**Methylnicotinamide**

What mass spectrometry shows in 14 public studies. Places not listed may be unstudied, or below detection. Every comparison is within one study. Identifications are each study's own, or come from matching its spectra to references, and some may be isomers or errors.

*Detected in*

blood serum (Mus musculus)	3 studies
cultured cells (Cryptococcus neoformans)	1 study
blood platelets (Homo sapiens)	1 study
K562 cells (Homo sapiens)	1 study
MIA PaCa-2 cells (Homo sapiens)	1 study
A549 cells (Homo sapiens)	1 study
H1299 cells (Homo sapiens)	1 study
CD8+ T cells (Mus musculus)	1 study
lung tumor-derived cell lines (Mus musculus)	1 study
liver (Rattus norvegicus)	1 study
bradyzoite tissue cysts (Toxoplasma gondii)	1 study
tachyzoites (Toxoplasma gondii)	1 study

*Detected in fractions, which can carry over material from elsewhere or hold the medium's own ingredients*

cardiac fibroblasts, culture medium (Homo sapiens)	1 study
culture medium (Mus musculus)	1 study

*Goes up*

cachectic vs non-cachectic C26 tumor, both on isocaloric feeding, in serum of adult male CD2F1 mice bearing C26 colon carcinoma tumors: 2.4x (n=10)
ad libitum vs isocaloric feeding, both non-cachectic C26, in serum of adult male CD2F1 mice bearing C26 colon carcinoma tumors: 1.5x (n=10)

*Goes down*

GOT1 knockout vs wild type, activated for 24 h, in OT-I CD8+ T cells from mouse spleen and lymph nodes, activated in culture with anti-CD3 and anti-CD28: 4.5x (n=3)
medium after 30 h of activated T cell culture vs blank medium at 30 h, in culture medium conditioned by activated mouse OT-I CD8+ T cells vs cell culture medium without cells, incubated for 30 h: 16x (n=3)
medium after 48 h of activated T cell culture vs blank medium at 48 h, in culture medium conditioned by activated mouse OT-I CD8+ T cells vs cell culture medium without cells, incubated for 48 h: 110x (n=3)